**I79_019424 (RNA-binding protein FUS) in Cricetulus griseus [G3I7D7]**

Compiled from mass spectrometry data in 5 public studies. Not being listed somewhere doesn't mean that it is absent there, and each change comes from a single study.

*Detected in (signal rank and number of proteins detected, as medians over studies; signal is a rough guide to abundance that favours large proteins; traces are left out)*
- CHO-K1GS cells | no. 190 of 4700 (1 study)
- CHO-K1 cells | no. 630 of 4400 (3 studies, 380 to 660)

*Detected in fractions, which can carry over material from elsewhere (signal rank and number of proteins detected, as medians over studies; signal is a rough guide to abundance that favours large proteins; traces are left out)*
- CHO cells, subcellular fractions pooled | no. 660 of 4600 (1 study)
- CHO cells, culture medium | no. 430 of 1400 (1 study)